Compounds identified in a commercial Merlot red wine

This is a commercial Merlot, a red table wine made by yeast fermentation of Vitis vinifera grapes. The wine was extracted with ethanol, and the compounds were identified by matching fragment spectra from reversed-phase LC-MS/MS in positive ion mode against spectral libraries.

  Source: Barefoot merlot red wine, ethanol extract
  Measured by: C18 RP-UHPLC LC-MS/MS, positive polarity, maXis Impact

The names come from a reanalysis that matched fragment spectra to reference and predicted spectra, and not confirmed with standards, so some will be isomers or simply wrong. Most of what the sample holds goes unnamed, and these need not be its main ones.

  Caftaric acid
  Indolelactic acid
  N6-Succinyladenosine
  Tetrahydroharman-3-carboxylic acid
  Tryptophan

Caftaric acid is a hydroxycinnamic ester characteristic of grapes and wine. Indolelactic acid and tetrahydroharman-3-carboxylic acid come from tryptophan during fermentation, and the latter is a known constituent of wine.